## ALDH1a, Cytosolic aldehyde dehydrogenase in Oryza sativa

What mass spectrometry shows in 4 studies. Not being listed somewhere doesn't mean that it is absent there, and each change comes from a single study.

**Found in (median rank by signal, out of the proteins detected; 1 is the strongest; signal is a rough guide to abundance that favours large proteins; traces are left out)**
• leaf; rank 730 of 6200 (3 studies, 710 to 860)
• shoot (Oryza sativa with Rhizoctonia solani); rank 2300 of 4300 (1 study)
• shoot; rank 2400 of 4300 (1 study)